**Homo sapiens Immunoglobulin heavy variable 1/OR15-1 (non-functional) (IGHV1OR15-1) [A0A075B7D0]**

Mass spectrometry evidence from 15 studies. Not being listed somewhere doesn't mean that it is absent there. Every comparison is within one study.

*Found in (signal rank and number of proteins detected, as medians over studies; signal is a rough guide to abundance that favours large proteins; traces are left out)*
  bronchoalveolar lavage fluid | no. 96 of 1800 (3 studies, 88 to 1800)
  drain fluid | no. 150 of 1500 (1 study)
  amniotic fluid | no. 340 of 1800 (1 study)
  surgical drain fluid | no. 440 of 1700 (1 study)
  gingival crevicular fluid | no. 340 of 880 (1 study)
  tear fluid | no. 700 of 2600 (2 studies, 200 to 1200)
  uterine fluid | no. 1100 of 2400 (1 study)
  brain | no. 3900 of 6300 (1 study)

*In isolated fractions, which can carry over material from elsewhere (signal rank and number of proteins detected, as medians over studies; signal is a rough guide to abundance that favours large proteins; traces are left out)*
  blood serum, extracellular vesicles (Homo sapiens with Mycobacterium tuberculosis) | no. 82 of 390 (1 study)
  blood serum, extracellular vesicles | no. 85 of 370 (1 study)
  blood plasma, extracellular vesicles | no. 220 of 1500 (3 studies, 49 to 680)

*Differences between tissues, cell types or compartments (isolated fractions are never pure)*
  EV-rich SEC fraction vs bulk protein SEC fraction, in Homo sapiens ascites: 5.9-fold lower (n=12)
  extracellular vesicles vs neat plasma, in Homo sapiens blood plasma: 3.9-fold higher (n=2, technical repeats)